**Protein content of human sural nerve biopsies from CIDP patients and non-diseased controls [1-308 of 924]**

These are whole sural nerve biopsies from adults with chronic inflammatory demyelinating polyneuropathy (CIDP), an immune-mediated disease in which the myelin of peripheral nerves is damaged, together with biopsies from people whose nerves showed no pathology. Each biopsy was lysed in full, digested with trypsin and analysed by label-free mass spectrometry. Patient and control material is combined here into a single profile of what peripheral nerve contains.

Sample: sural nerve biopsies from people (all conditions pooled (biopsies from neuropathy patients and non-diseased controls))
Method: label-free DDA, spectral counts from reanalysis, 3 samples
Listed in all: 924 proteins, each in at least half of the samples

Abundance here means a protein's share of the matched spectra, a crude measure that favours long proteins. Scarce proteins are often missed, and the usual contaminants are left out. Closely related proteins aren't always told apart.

gene	share (%)	detected_in
ALB	8.8	3/3
HBB	6.4	3/3
HBA1	4.2	3/3
COL6A3	3.4	3/3
ACTB	2.8	3/3
MPZ	1.9	3/3
VIM	1.9	3/3
TUBB	1.3	3/3
DCN	1.3	3/3
ANXA2	1.2	3/3
PRX	1.2	3/3
TF	1.1	3/3
FBN1	0.99	3/3
LUM	0.96	3/3
PMP2	0.96	3/3
COL6A1	0.9	3/3
MBP	0.88	3/3
AHNAK	0.88	3/3
C3	0.86	3/3
HSPG2	0.85	3/3
FLNA	0.84	3/3
SERPINA1	0.77	3/3
PLEC	0.77	3/3
P0DOX5	0.76	3/3
TUBA1B	0.74	3/3
FGA	0.73	3/3
A2M	0.7	3/3
APOA1	0.7	3/3
HP	0.69	3/3
MYH9	0.65	3/3
H2BC11	0.65	3/3
H4C1	0.62	3/3
FGB	0.6	3/3
LMNA	0.58	3/3
FGG	0.56	3/3
COL1A1	0.54	3/3
ASPN	0.54	3/3
PRELP	0.53	3/3
COL6A2	0.51	3/3
FN1	0.49	3/3
P0DOX7	0.49	3/3
OGN	0.48	3/3
GAPDH	0.47	3/3
HBD	0.46	3/3
LAMB2	0.41	3/3
LAMC1	0.39	3/3
ENO1	0.39	3/3
FLNB	0.38	3/3
TLN1	0.38	3/3
IGHG3	0.37	3/3
NEFL	0.34	3/3
PRDX2	0.33	3/3
NEFM	0.33	3/3
TNXB	0.32	3/3
GSN	0.32	3/3
TAGLN	0.32	3/3
H3-3A	0.31	3/3
C4A	0.31	3/3
MYH11	0.31	3/3
TGFBI	0.3	3/3
PPIA	0.3	3/3
SPTBN1	0.3	3/3
MYH2	0.29	2/3
PRPH	0.29	3/3
SPTAN1	0.29	3/3
ACTN4	0.28	3/3
IGHA1	0.28	3/3
ANXA5	0.28	3/3
APOB	0.27	3/3
ANXA1	0.27	3/3
HPX	0.27	3/3
COL1A2	0.27	3/3
DPYSL2	0.27	3/3
APOD	0.26	3/3
PKM	0.26	3/3
COL14A1	0.26	3/3
TPM2	0.26	3/3
BGN	0.25	3/3
HSPA1A	0.25	3/3
CA1	0.25	3/3
VCL	0.25	3/3
MSN	0.25	3/3
PGK1	0.25	3/3
IGHM	0.24	3/3
LAMA5	0.23	3/3
ALDOA	0.23	3/3
TPI1	0.22	3/3
EHD2	0.22	3/3
ANXA6	0.21	3/3
IGLC3	0.21	3/3
H2AC4	0.21	3/3
LGALS1	0.2	3/3
NEFH	0.2	3/3
CFH	0.2	3/3
SLC4A1	0.2	3/3
H1-4	0.19	3/3
NID1	0.19	3/3
LAMA2	0.19	3/3
TKT	0.19	3/3
TNC	0.18	3/3
ATP5F1A	0.18	3/3
ALDH1A1	0.17	3/3
ATP5F1B	0.17	3/3
HSPA8	0.17	3/3
IGHG2	0.17	3/3
LAMB1	0.16	3/3
EEF1A1	0.16	3/3
COL4A1	0.16	3/3
APOA4	0.16	3/3
COL4A2	0.16	3/3
ADH1B	0.16	3/3
GC	0.16	3/3
CNP	0.15	3/3
CLTC	0.15	3/3
HSPB1	0.15	3/3
CFL1	0.15	3/3
YWHAZ	0.15	3/3
EPB41L2	0.15	3/3
RPS27A	0.14	3/3
CRYAB	0.14	3/3
CAT	0.14	3/3
LAMA4	0.14	3/3
ANK1	0.14	3/3
CP	0.14	3/3
CFB	0.13	3/3
MYO1C	0.13	3/3
ACTG1	0.13	3/3
PRDX1	0.13	3/3
A1BG	0.13	3/3
VCP	0.12	3/3
TAGLN2	0.12	3/3
LDHA	0.12	3/3
SPTA1	0.12	3/3
ITIH1	0.12	3/3
ITIH2	0.12	3/3
CA2	0.12	3/3
HSP90AA1	0.12	3/3
CAVIN1	0.12	3/3
NID2	0.12	3/3
CALD1	0.12	3/3
HSPD1	0.11	3/3
TUBB4B	0.11	3/3
TTR	0.11	3/3
CSRP1	0.11	3/3
PDIA3	0.11	3/3
UBA1	0.11	3/3
SERPINA3	0.1	3/3
MDH2	0.1	3/3
MAP1B	0.1	3/3
HMGB1	0.1	3/3
CD9	0.1	3/3
TPM4	0.1	3/3
SPTB	0.1	3/3
ACTN1	0.099	3/3
TUBB2B	0.099	3/3
GSTP1	0.098	3/3
IGHG4	0.098	3/3
HRG	0.098	3/3
TUBB3	0.097	3/3
SERPINC1	0.095	3/3
HSPA5	0.094	3/3
PRDX6	0.094	3/3
APOH	0.094	3/3
KNG1	0.093	3/3
GDI2	0.093	3/3
PFN1	0.093	3/3
CAP1	0.09	3/3
COL12A1	0.089	2/3
VTN	0.088	3/3
HSP90B1	0.087	3/3
SLC25A5	0.086	3/3
ITGB4	0.084	3/3
AKR1B1	0.084	3/3
H1-0	0.083	3/3
ITGA6	0.083	3/3
MDH1	0.083	3/3
PGAM1	0.082	3/3
WARS1	0.082	3/3
VAT1	0.081	3/3
ACTA2	0.08	3/3
LGALS3	0.08	3/3
DPYSL3	0.079	3/3
AHSG	0.078	3/3
CTSD	0.078	3/3
CNN1	0.078	3/3
CBR1	0.077	3/3
DYNC1H1	0.077	3/3
PARK7	0.076	3/3
LDHB	0.075	3/3
CKM	0.075	2/3
APCS	0.075	3/3
SLC2A1	0.074	3/3
CLU	0.074	3/3
WDR1	0.072	3/3
NCL	0.071	3/3
FMOD	0.069	3/3
MB	0.069	2/3
PEBP1	0.068	3/3
MAP4	0.067	3/3
GNB2	0.066	3/3
ITIH4	0.066	3/3
COL28A1	0.066	3/3
SOD3	0.066	3/3
TALDO1	0.065	3/3
GNAI2	0.065	3/3
EEF2	0.064	3/3
DPT	0.064	3/3
TUBA1A	0.064	3/3
ALDOC	0.064	3/3
ANXA4	0.064	3/3
C9	0.063	3/3
CDC42	0.063	3/3
UCHL1	0.063	3/3
MFAP5	0.062	3/3
P4HB	0.062	3/3
APOE	0.062	3/3
GPI	0.061	3/3
OLFML1	0.06	3/3
COL18A1	0.06	3/3
P0DOX8	0.059	3/3
TPM1	0.058	3/3
HADHB	0.058	3/3
SERPING1	0.058	3/3
HSPA12A	0.057	3/3
ARHGDIA	0.057	3/3
THBS1	0.057	3/3
SEPTIN2	0.057	3/3
FTL	0.056	3/3
BLVRB	0.056	3/3
FSCN1	0.056	3/3
FHL1	0.056	3/3
SBSPON	0.055	3/3
SELENBP1	0.055	3/3
ORM1	0.055	3/3
FTH1	0.054	3/3
ESD	0.054	3/3
AOC3	0.053	3/3
RAC1	0.053	3/3
SAMHD1	0.053	3/3
VWA1	0.053	3/3
CPA3	0.053	3/3
CAPZB	0.053	3/3
POSTN	0.053	2/3
GLUD1	0.052	3/3
CADM4	0.052	3/3
COL3A1	0.052	3/3
PHB2	0.052	3/3
PLG	0.052	3/3
RHOA	0.051	3/3
CCT2	0.051	3/3
CTSG	0.05	3/3
CLIC1	0.05	3/3
AMBP	0.05	3/3
ENO2	0.049	3/3
RAB1A	0.049	3/3
ITGB1	0.048	3/3
CNDP2	0.048	3/3
SEPTIN7	0.048	3/3
MYL6	0.048	3/3
CAVIN3	0.048	3/3
LAP3	0.048	2/3
LMNB2	0.047	3/3
SERPIND1	0.047	3/3
AK1	0.047	3/3
PPIB	0.046	2/3
LASP1	0.046	3/3
PYGB	0.046	3/3
FBLN2	0.046	3/3
SLC25A3	0.045	3/3
GANAB	0.045	3/3
HADHA	0.045	3/3
CMA1	0.043	3/3
C4BPA	0.043	3/3
HSP90AB1	0.043	3/3
SOD2	0.043	3/3
ATP1A1	0.043	3/3
TNS1	0.042	3/3
RNH1	0.042	3/3
LCP1	0.041	3/3
OLFML3	0.041	3/3
TPSB2	0.04	3/3
EFEMP1	0.04	3/3
IQGAP1	0.04	3/3
H2BC5	0.04	3/3
S100A4	0.04	3/3
H2AC7	0.04	3/3
CD59	0.039	3/3
DDAH2	0.039	3/3
HBG1	0.039	2/3
DES	0.039	3/3
HSPE1	0.039	3/3
ATP5PO	0.039	3/3
RAN	0.039	3/3
VWF	0.039	3/3
S100A10	0.039	3/3
SERPINF1	0.039	3/3
ACTN2	0.039	2/3
COL15A1	0.038	3/3
CAPS	0.038	3/3
AHCY	0.038	3/3
MYL1	0.038	2/3
ADH5	0.038	3/3
PLIN1	0.037	2/3
VDAC1	0.037	3/3
RPS16	0.037	3/3
EMILIN1	0.037	3/3
TUBB4A	0.037	3/3
FBLN1	0.037	3/3

Blood proteins such as albumin, hemoglobin chains (from red cells), transferrin and fibrinogen rank high, as expected for a vascularised biopsy that retains blood. Myelin proteins of Schwann cells (myelin protein P0, periaxin, myelin P2 protein and myelin basic protein) sit alongside connective-tissue components of the nerve sheath and endoneurium, including collagen VI, decorin, lumican and basement-membrane laminins and perlecan. Complement C3 and immunoglobulins are also prominent, which fits the inflammatory disease present in most of the biopsies. The values are each protein's share of the total spectra, not absolute amounts.